## Isovaleryl-CoA dehydrogenase(predicted) (IVD), Macaca fascicularis

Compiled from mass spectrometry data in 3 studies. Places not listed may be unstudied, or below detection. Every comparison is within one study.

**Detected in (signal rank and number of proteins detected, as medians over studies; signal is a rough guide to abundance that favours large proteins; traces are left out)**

liver	#200 of 4300 (1 study)
sperm	#740 of 1500 (1 study)

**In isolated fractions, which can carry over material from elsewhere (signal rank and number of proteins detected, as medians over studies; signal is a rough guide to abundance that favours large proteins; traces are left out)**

cerebral cortex, synaptosomes	#350 of 7900 (1 study)